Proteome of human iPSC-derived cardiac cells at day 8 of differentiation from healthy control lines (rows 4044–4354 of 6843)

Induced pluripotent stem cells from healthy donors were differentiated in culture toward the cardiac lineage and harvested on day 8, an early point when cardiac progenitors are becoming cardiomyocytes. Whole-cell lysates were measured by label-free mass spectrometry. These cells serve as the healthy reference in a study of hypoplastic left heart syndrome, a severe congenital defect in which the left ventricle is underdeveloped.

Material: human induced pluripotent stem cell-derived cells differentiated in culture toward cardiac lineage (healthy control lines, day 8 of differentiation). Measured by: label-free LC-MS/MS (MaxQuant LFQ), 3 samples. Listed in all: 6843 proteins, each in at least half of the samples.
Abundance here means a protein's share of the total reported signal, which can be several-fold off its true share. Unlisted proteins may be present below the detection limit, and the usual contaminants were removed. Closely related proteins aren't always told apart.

ARSL – Arylsulfatase L | 9.2 ppm
CHPF2 – Chondroitin sulfate glucuronyltransferase | 9.2 ppm
JMJD1C – Probable JmjC domain-containing histone demethylation protein 2C | 9.2 ppm
UBR3 – E3 ubiquitin-protein ligase UBR3 | 9.2 ppm
BAG5 – BAG family molecular chaperone regulator 5 | 9.2 ppm
INTS2 – Integrator complex subunit 2 | 9.2 ppm
PPM1B – Protein phosphatase 1B | 9.2 ppm
RPF1 – Ribosome production factor 1 | 9.2 ppm
TNIK – TRAF2 and NCK-interacting protein kinase | 9.1 ppm
FAM210A – Protein FAM210A | 9.1 ppm
C6orf120 – UPF0669 protein C6orf120 | 9.1 ppm
TBC1D17 – TBC1 domain family member 17 | 9.1 ppm
TMEM209 – Transmembrane protein 209 | 9.1 ppm
UBP1 – Upstream-binding protein 1 | 9.1 ppm
ZC3H4 – Zinc finger CCCH domain-containing protein 4 | 9.1 ppm
UBR1 – E3 ubiquitin-protein ligase UBR1 | 9.1 ppm
SLFN5 – Schlafen family member 5 | 9.1 ppm
ZC3HAV1L – Zinc finger CCCH-type antiviral protein 1-like | 9.1 ppm
MFSD10 – Major facilitator superfamily domain-containing protein 10 | 9.1 ppm
HIRA – Protein HIRA | 9.1 ppm
CAND2 – Cullin-associated NEDD8-dissociated protein 2 | 9.1 ppm
MSTO1 – Protein misato homolog 1 | 9.1 ppm
ICMT – Protein-S-isoprenylcysteine O-methyltransferase | 9.1 ppm
HAUS1 – HAUS augmin-like complex subunit 1 | 9 ppm
NAXD – ATP-dependent (S)-NAD(P)H-hydrate dehydratase | 9 ppm
GPAA1 – GPI-anchor transamidase component GPAA1 | 9 ppm
ARHGAP8 – Rho GTPase-activating protein 8 | 9 ppm
URM1 – Ubiquitin-related modifier 1 | 9 ppm
MYOZ2 – Myozenin-2 | 9 ppm
DR1 – Protein Dr1 | 9 ppm
PIP4K2B – Phosphatidylinositol 5-phosphate 4-kinase type-2 beta | 9 ppm
RASA4/RASA4B – Ras GTPase-activating protein 4 | 9 ppm
SPPL2B – Signal peptide peptidase-like 2B | 9 ppm, detected in 2 of 3
RERE – Arginine-glutamic acid dipeptide repeats protein | 9 ppm
IRF3 – Interferon regulatory factor 3 | 9 ppm
UPF3B – Regulator of nonsense transcripts 3B | 9 ppm
CYBC1 – Cytochrome b-245 chaperone 1 | 9 ppm
ATPAF2 – ATP synthase mitochondrial F1 complex assembly factor 2 | 9 ppm
PHF8 – Histone lysine demethylase PHF8 | 9 ppm
PPCS – Phosphopantothenate--cysteine ligase | 9 ppm
MAN1B1 – Endoplasmic reticulum mannosyl-oligosaccharide 1,2-alpha-mannosidase | 8.9 ppm
ALG9 – Alpha-1,2-mannosyltransferase ALG9 | 8.9 ppm
LRRC1 – Leucine-rich repeat-containing protein 1 | 8.9 ppm
GOLM2 – Protein GOLM2 | 8.9 ppm
RUFY3 – Protein RUFY3 | 8.9 ppm
CADM4 – Cell adhesion molecule 4 | 8.9 ppm
PIP4P2 – Type 2 phosphatidylinositol 4,5-bisphosphate 4-phosphatase | 8.9 ppm
SS18 – Protein SSXT | 8.9 ppm
NAA25 – N-alpha-acetyltransferase 25, NatB auxiliary subunit | 8.9 ppm
RNF213 – E3 ubiquitin-protein ligase RNF213 | 8.9 ppm
RABGGTB – Geranylgeranyl transferase type-2 subunit beta | 8.9 ppm
HTATIP2 – Protein HTATIP2 | 8.9 ppm
SBF1 – Myotubularin-related protein 5 | 8.9 ppm
SPTB – Spectrin beta chain, erythrocytic | 8.9 ppm
COG7 – Conserved oligomeric Golgi complex subunit 7 | 8.9 ppm
SEC61A2 – Protein transport protein Sec61 subunit alpha isoform 2 | 8.9 ppm
NEK7 – Serine/threonine-protein kinase Nek7 | 8.8 ppm
SENP1 – Sentrin-specific protease 1 | 8.8 ppm
SMAP – Small acidic protein | 8.8 ppm, detected in 2 of 3
C11orf98 – Uncharacterized protein C11orf98 | 8.8 ppm
ALG6 – Dolichyl pyrophosphate Man9GlcNAc2 alpha-1,3-glucosyltransferase | 8.8 ppm
EGLN1 – Egl nine homolog 1 | 8.8 ppm
RYR2 – Ryanodine receptor 2 | 8.8 ppm
TRMT1 – tRNA (guanine(26)-N(2))-dimethyltransferase | 8.8 ppm
FASTKD5 – FAST kinase domain-containing protein 5, mitochondrial | 8.8 ppm
MRM3 – rRNA methyltransferase 3, mitochondrial | 8.8 ppm
PNISR – Arginine/serine-rich protein PNISR | 8.8 ppm
RP2 – Protein XRP2 | 8.8 ppm
MAPT – Microtubule-associated protein tau | 8.8 ppm
SLX9 – Ribosome biogenesis protein SLX9 homolog | 8.8 ppm
IMPA2 – Inositol monophosphatase 2 | 8.8 ppm
UBE2S – Ubiquitin-conjugating enzyme E2 S | 8.8 ppm
TBC1D5 – TBC1 domain family member 5 | 8.8 ppm
ZMAT2 – Zinc finger matrin-type protein 2 | 8.7 ppm
SCO2 – Protein SCO2 homolog, mitochondrial | 8.7 ppm
FHL2 – Four and a half LIM domains protein 2 | 8.7 ppm
GPKOW – G-patch domain and KOW motifs-containing protein | 8.7 ppm
EIF4E2 – Eukaryotic translation initiation factor 4E type 2 | 8.7 ppm
RPTOR – Regulatory-associated protein of mTOR | 8.7 ppm
THNSL1 – Threonine synthase-like 1 | 8.7 ppm
PTPRD – Receptor-type tyrosine-protein phosphatase delta | 8.7 ppm
CIT – Citron Rho-interacting kinase | 8.7 ppm
NCDN – Neurochondrin | 8.7 ppm
DCAF1 – DDB1- and CUL4-associated factor 1 | 8.7 ppm
DYNC2H1 – Cytoplasmic dynein 2 heavy chain 1 | 8.7 ppm
PNPO – Pyridoxine-5'-phosphate oxidase | 8.7 ppm
FASTKD1 – FAST kinase domain-containing protein 1, mitochondrial | 8.7 ppm
PLCD1 – 1-phosphatidylinositol 4,5-bisphosphate phosphodiesterase delta-1 | 8.6 ppm
CNPY4 – Protein canopy homolog 4 | 8.6 ppm
COL12A1 – Collagen alpha-1(XII) chain | 8.6 ppm
CKAP2 – Cytoskeleton-associated protein 2 | 8.6 ppm
GAB1 – GRB2-associated-binding protein 1 | 8.6 ppm
UBE2G1 – Ubiquitin-conjugating enzyme E2 G1 | 8.6 ppm
PSMG3 – Proteasome assembly chaperone 3 | 8.6 ppm
EPN2 – Epsin-2 | 8.6 ppm
AAR2 – Protein AAR2 homolog | 8.6 ppm
TRIM5 – Tripartite motif-containing protein 5 | 8.6 ppm
KANK2 – KN motif and ankyrin repeat domain-containing protein 2 | 8.6 ppm
FAM169A – Soluble lamin-associated protein of 75 kDa | 8.6 ppm
RCN3 – Reticulocalbin-3 | 8.6 ppm
LZTFL1 – Leucine zipper transcription factor-like protein 1 | 8.6 ppm
MTG1 – Mitochondrial ribosome-associated GTPase 1 | 8.5 ppm
TUT4 – Terminal uridylyltransferase 4 | 8.5 ppm
TUSC3 – Dolichyl-diphosphooligosaccharide--protein glycosyltransferase subunit TUSC3 | 8.5 ppm
AMDHD2 – N-acetylglucosamine-6-phosphate deacetylase | 8.5 ppm
PSMG1 – Proteasome assembly chaperone 1 | 8.5 ppm
C19orf53 – Leydig cell tumor 10 kDa protein homolog | 8.5 ppm
DUSP23 – Dual specificity protein phosphatase 23 | 8.5 ppm
CDCA7L – Cell division cycle-associated 7-like protein | 8.5 ppm
MT-ND1 – NADH-ubiquinone oxidoreductase chain 1 | 8.4 ppm
RBMX2 – RNA-binding motif protein, X-linked 2 | 8.4 ppm
NOTCH3 – Neurogenic locus notch homolog protein 3 | 8.4 ppm
AKAP1 – A-kinase anchor protein 1, mitochondrial | 8.4 ppm
SIPA1L2 – Signal-induced proliferation-associated 1-like protein 2 | 8.4 ppm
ANAPC4 – Anaphase-promoting complex subunit 4 | 8.4 ppm
VPS26B – Vacuolar protein sorting-associated protein 26B | 8.4 ppm
MTUS2 – Microtubule-associated tumor suppressor candidate 2 | 8.4 ppm
CLEC16A – Protein CLEC16A | 8.4 ppm, detected in 2 of 3
SYAP1 – Synapse-associated protein 1 | 8.4 ppm
THAP11 – THAP domain-containing protein 11 | 8.4 ppm
ACAD10 – Acyl-CoA dehydrogenase family member 10 | 8.4 ppm
YIF1A – Protein YIF1A | 8.4 ppm
CREB1 – Cyclic AMP-responsive element-binding protein 1 | 8.4 ppm
MED12 – Mediator of RNA polymerase II transcription subunit 12 | 8.4 ppm
FGF17 – Fibroblast growth factor 17 | 8.4 ppm
POLA1 – DNA polymerase alpha catalytic subunit | 8.4 ppm
TRUB1 – Pseudouridylate synthase TRUB1 | 8.4 ppm
ITPR1 – Inositol 1,4,5-trisphosphate-gated calcium channel ITPR1 | 8.4 ppm
TSC22D4 – TSC22 domain family protein 4 | 8.4 ppm
FABP7 – Fatty acid-binding protein, brain | 8.4 ppm
TP53I3 – Quinone oxidoreductase PIG3 | 8.4 ppm
TBC1D23 – TBC1 domain family member 23 | 8.3 ppm
MEAK7 – MTOR-associated protein MEAK7 | 8.3 ppm
HSCB – Iron-sulfur cluster co-chaperone protein HscB | 8.3 ppm
CHMP6 – Charged multivesicular body protein 6 | 8.3 ppm
TRAPPC5 – Trafficking protein particle complex subunit 5 | 8.3 ppm
NEFL – Neurofilament light polypeptide | 8.3 ppm
HEBP2 – Heme-binding protein 2 | 8.3 ppm
WASHC2C/WASHC2A – WASH complex subunit 2C | 8.3 ppm
COX20 – Cytochrome c oxidase assembly protein COX20, mitochondrial | 8.3 ppm
TRIP4 – Activating signal cointegrator 1 | 8.3 ppm
ATP1A2 – Sodium/potassium-transporting ATPase subunit alpha-2 | 8.3 ppm
MT-ND5 – NADH-ubiquinone oxidoreductase chain 5 | 8.3 ppm
FARS2 – Phenylalanine--tRNA ligase, mitochondrial | 8.2 ppm
IBA57 – Iron-sulfur cluster assembly factor IBA57, mitochondrial | 8.2 ppm
MAN1A1 – Mannosyl-oligosaccharide 1,2-alpha-mannosidase IA | 8.2 ppm, detected in 2 of 3
PGGT1B – Geranylgeranyl transferase type-1 subunit beta | 8.2 ppm
CERS4 – Ceramide synthase 4 | 8.2 ppm
GYG1 – Glycogenin-1 | 8.2 ppm, detected in 2 of 3
GPN1 – GPN-loop GTPase 1 | 8.2 ppm
ABHD17B – Alpha/beta hydrolase domain-containing protein 17B | 8.2 ppm
LSM14B – Protein LSM14 homolog B | 8.2 ppm
KIAA1671 – Uncharacterized protein KIAA1671 | 8.2 ppm
RNASEH2A – Ribonuclease H2 subunit A | 8.2 ppm
REPIN1 – DNA-binding protein REPIN1 | 8.2 ppm
OGFOD1 – Prolyl 3-hydroxylase OGFOD1 | 8.2 ppm
TRAM1 – Translocating chain-associated membrane protein 1 | 8.2 ppm
CLP1 – Polyribonucleotide 5'-hydroxyl-kinase Clp1 | 8.2 ppm
ACOT8 – Acyl-coenzyme A thioesterase 8 | 8.2 ppm
MRPS14 – Small ribosomal subunit protein uS14m | 8.2 ppm
ZNF226/ZNF234 – Zinc finger protein 226 | 8.2 ppm
SERINC5 – Serine incorporator 5 | 8.2 ppm, detected in 2 of 3
MARVELD1 – MARVEL domain-containing protein 1 | 8.2 ppm
LSAMP – Limbic system-associated membrane protein | 8.2 ppm, detected in 2 of 3
PATL1 – Protein PAT1 homolog 1 | 8.1 ppm
PPP2CB – Serine/threonine-protein phosphatase 2A catalytic subunit beta isoform | 8.1 ppm
EP300 – Histone acetyltransferase p300 | 8.1 ppm
DDX55 – ATP-dependent RNA helicase DDX55 | 8.1 ppm
C11orf54 – Ester hydrolase C11orf54 | 8.1 ppm
CLTCL1 – Clathrin heavy chain 2 | 8.1 ppm
MTRES1 – Mitochondrial transcription rescue factor 1 | 8.1 ppm
AGAP3 – Arf-GAP with GTPase, ANK repeat and PH domain-containing protein 3 | 8.1 ppm
VKORC1L1 – Vitamin K epoxide reductase complex subunit 1-like protein 1 | 8.1 ppm
ITPR3 – Inositol 1,4,5-trisphosphate-gated calcium channel ITPR3 | 8.1 ppm
MKRN2 – E3 ubiquitin-protein ligase makorin-2 | 8.1 ppm
SELENOI – Ethanolaminephosphotransferase 1 | 8.1 ppm
FHL3 – Four and a half LIM domains protein 3 | 8.1 ppm
PTPRS – Receptor-type tyrosine-protein phosphatase S | 8.1 ppm
ASCC1 – Activating signal cointegrator 1 complex subunit 1 | 8.1 ppm
ANKRD28 – Serine/threonine-protein phosphatase 6 regulatory ankyrin repeat subunit A | 8.1 ppm
TRAPPC12 – Trafficking protein particle complex subunit 12 | 8 ppm
RBM45 – RNA-binding protein 45 | 8 ppm
TRAPPC2L – Trafficking protein particle complex subunit 2-like protein | 8 ppm
TXNRD2 – Thioredoxin reductase 2, mitochondrial | 8 ppm
COQ8A – Atypical kinase COQ8A, mitochondrial | 8 ppm
PPP1R9B – Neurabin-2 | 8 ppm
AHNAK2 – Protein AHNAK2 | 8 ppm
RABEP2 – Rab GTPase-binding effector protein 2 | 8 ppm
RBM20 – RNA-binding protein 20 | 8 ppm
TP53BP2 – Apoptosis-stimulating of p53 protein 2 | 8 ppm
RACGAP1 – Rac GTPase-activating protein 1 | 8 ppm
PAK1 – Serine/threonine-protein kinase PAK 1 | 8 ppm
CDH11 – Cadherin-11 | 8 ppm
PDZD4 – PDZ domain-containing protein 4 | 8 ppm
ARHGAP5 – Rho GTPase-activating protein 5 | 8 ppm
MPHOSPH6 – M-phase phosphoprotein 6 | 8 ppm
EPS8L2 – Epidermal growth factor receptor kinase substrate 8-like protein 2 | 8 ppm
MRPS18A – Large ribosomal subunit protein mL66 | 7.9 ppm
ABRAXAS2 – BRISC complex subunit Abraxas 2 | 7.9 ppm
RPP38 – Ribonuclease P protein subunit p38 | 7.9 ppm
TRIO – Triple functional domain protein | 7.9 ppm
SMG6 – Telomerase-binding protein EST1A | 7.9 ppm
KDM5B – Lysine-specific demethylase 5B | 7.9 ppm
SAMD1 – Sterile alpha motif domain-containing protein 1 | 7.9 ppm
LCOR – Ligand-dependent corepressor | 7.9 ppm
RRP8 – Ribosomal RNA-processing protein 8 | 7.9 ppm
VMP1 – Vacuole membrane protein 1 | 7.9 ppm
UBE3C – Ubiquitin-protein ligase E3C | 7.9 ppm
MED15 – Mediator of RNA polymerase II transcription subunit 15 | 7.9 ppm
OPA3 – Optic atrophy 3 protein | 7.9 ppm
DDX3Y – ATP-dependent RNA helicase DDX3Y | 7.9 ppm, detected in 2 of 3
IMPACT – Protein IMPACT | 7.9 ppm
PAAF1 – Proteasomal ATPase-associated factor 1 | 7.9 ppm
CENPF – Centromere protein F | 7.9 ppm
UBL7 – Ubiquitin-like protein 7 | 7.9 ppm
RCOR3 – REST corepressor 3 | 7.9 ppm
PDF – Peptide deformylase, mitochondrial | 7.9 ppm
MBD1 – Methyl-CpG-binding domain protein 1 | 7.8 ppm
GINS2 – DNA replication complex GINS protein PSF2 | 7.8 ppm
AMPD2 – AMP deaminase 2 | 7.8 ppm
PTPN2 – Tyrosine-protein phosphatase non-receptor type 2 | 7.8 ppm
PEX5 – Peroxisomal targeting signal 1 receptor | 7.8 ppm
PHLDB1 – Pleckstrin homology-like domain family B member 1 | 7.8 ppm
SMAD5 – Mothers against decapentaplegic homolog 5 | 7.8 ppm
RALBP1 – RalA-binding protein 1 | 7.8 ppm
NUDCD3 – NudC domain-containing protein 3 | 7.8 ppm
VARS2 – Valine--tRNA ligase, mitochondrial | 7.8 ppm
RUSF1 – RUS family member 1 | 7.8 ppm
PDLIM4 – PDZ and LIM domain protein 4 | 7.8 ppm
NCK1 – SH2/SH3 adapter protein NCK1 | 7.8 ppm
STBD1 – Starch-binding domain-containing protein 1 | 7.8 ppm
CKMT1A – Creatine kinase U-type, mitochondrial | 7.8 ppm
XPO6 – Exportin-6 | 7.8 ppm
S100A16 – Protein S100-A16 | 7.8 ppm
PDZD11 – PDZ domain-containing protein 11 | 7.8 ppm
ITGA3 – Integrin alpha-3 | 7.8 ppm
RPE – Ribulose-phosphate 3-epimerase | 7.8 ppm
SIN3B – Paired amphipathic helix protein Sin3b | 7.8 ppm
SDHAF4 – Succinate dehydrogenase assembly factor 4, mitochondrial | 7.8 ppm
ATG7 – Ubiquitin-like modifier-activating enzyme ATG7 | 7.8 ppm
TDP1 – Tyrosyl-DNA phosphodiesterase 1 | 7.8 ppm
MTARC2 – Mitochondrial amidoxime reducing component 2 | 7.8 ppm
POLR1D – DNA-directed RNA polymerases I and III subunit RPAC2 | 7.7 ppm
FKBP7 – Peptidyl-prolyl cis-trans isomerase FKBP7 | 7.7 ppm
ZAP70 – Tyrosine-protein kinase ZAP-70 | 7.7 ppm
RSRC1 – Serine/Arginine-related protein 53 | 7.7 ppm
MGAT2 – Alpha-1,6-mannosyl-glycoprotein 2-beta-N-acetylglucosaminyltransferase | 7.7 ppm
MED24 – Mediator of RNA polymerase II transcription subunit 24 | 7.7 ppm
GNG10 – Guanine nucleotide-binding protein G(I)/G(S)/G(O) subunit gamma-10 | 7.7 ppm
ARHGEF16 – Rho guanine nucleotide exchange factor 16 | 7.7 ppm
UAP1 – UDP-N-acetylhexosamine pyrophosphorylase | 7.7 ppm
RPUSD2 – Pseudouridylate synthase RPUSD2 | 7.7 ppm
METTL14 – N(6)-adenosine-methyltransferase non-catalytic subunit METTL14 | 7.7 ppm
RREB1 – Ras-responsive element-binding protein 1 | 7.7 ppm
ITM2B – Integral membrane protein 2B | 7.7 ppm
WDR44 – WD repeat-containing protein 44 | 7.7 ppm
BCS1L – Mitochondrial chaperone BCS1 | 7.7 ppm
SUDS3 – Sin3 histone deacetylase corepressor complex component SDS3 | 7.7 ppm
ANGEL2 – Protein angel homolog 2 | 7.7 ppm
MCAT – Malonyl-CoA-acyl carrier protein transacylase, mitochondrial | 7.7 ppm
SENP7 – Sentrin-specific protease 7 | 7.7 ppm
NNAT – Neuronatin | 7.7 ppm
HOOK3 – Protein Hook homolog 3 | 7.7 ppm
MORC2 – ATPase MORC2 | 7.6 ppm
NLRX1 – NLR family member X1 | 7.6 ppm
NHERF2 – Na(+)/H(+) exchange regulatory cofactor NHE-RF2 | 7.6 ppm
ZNF629 – Zinc finger protein 629 | 7.6 ppm
TBC1D4 – TBC1 domain family member 4 | 7.6 ppm
KIF13B – Kinesin-like protein KIF13B | 7.6 ppm
BIRC2 – Baculoviral IAP repeat-containing protein 2 | 7.6 ppm, detected in 2 of 3
RIOX2 – Ribosomal oxygenase 2 | 7.6 ppm
SRR – Serine racemase | 7.6 ppm
BRD8 – Bromodomain-containing protein 8 | 7.6 ppm
APAF1 – Apoptotic protease-activating factor 1 | 7.6 ppm
SH3KBP1 – SH3 domain-containing kinase-binding protein 1 | 7.6 ppm, detected in 2 of 3
KAT6A – Histone acetyltransferase KAT6A | 7.6 ppm
EIF4ENIF1 – Eukaryotic translation initiation factor 4E transporter | 7.6 ppm
RC3H1 – Roquin-1 | 7.6 ppm
ANAPC2 – Anaphase-promoting complex subunit 2 | 7.6 ppm
FMNL2 – Formin-like protein 2 | 7.6 ppm
ARFIP2 – Arfaptin-2 | 7.6 ppm
C19orf25 – UPF0449 protein C19orf25 | 7.6 ppm, detected in 2 of 3
SLC12A4 – Solute carrier family 12 member 4 | 7.6 ppm
ARRB2 – Beta-arrestin-2 | 7.6 ppm
GYG2 – Glycogenin-2 | 7.5 ppm
AHDC1 – Transcription factor Gibbin | 7.5 ppm
PSMF1 – Proteasome inhibitor PI31 subunit | 7.5 ppm
PCDHGB6 – Protocadherin gamma-B6 | 7.5 ppm
IREB2 – Iron-responsive element-binding protein 2 | 7.5 ppm
EDEM3 – ER degradation-enhancing alpha-mannosidase-like protein 3 | 7.5 ppm
SRFBP1 – Serum response factor-binding protein 1 | 7.5 ppm
BAK1 – Bcl-2 homologous antagonist/killer | 7.5 ppm
CNNM3 – Metal transporter CNNM3 | 7.5 ppm
MRPS33 – Small ribosomal subunit protein mS33 | 7.5 ppm
METTL15 – 12S rRNA N(4)-cytidine methyltransferase METTL15 | 7.5 ppm
SPEN – Msx2-interacting protein | 7.5 ppm
PWWP2A – PWWP domain-containing protein 2A | 7.5 ppm, detected in 2 of 3
NGFR – Tumor necrosis factor receptor superfamily member 16 | 7.5 ppm
CD44 – CD44 antigen | 7.5 ppm
MEN1 – Menin | 7.5 ppm
MIER1 – Mesoderm induction early response protein 1 | 7.5 ppm
PTPRK – Receptor-type tyrosine-protein phosphatase kappa | 7.5 ppm
TAF9B – Transcription initiation factor TFIID subunit 9B | 7.5 ppm
PRKD2 – Serine/threonine-protein kinase D2 | 7.4 ppm
MYO18B – Unconventional myosin-XVIIIb | 7.4 ppm
PIH1D1 – PIH1 domain-containing protein 1 | 7.4 ppm
COMMD5 – COMM domain-containing protein 5 | 7.4 ppm
CEP97 – Centrosomal protein of 97 kDa | 7.4 ppm
BCL7C – B-cell CLL/lymphoma 7 protein family member C | 7.4 ppm
FAM20B – Glycosaminoglycan xylosylkinase | 7.4 ppm
EMILIN3 – EMILIN-3 | 7.4 ppm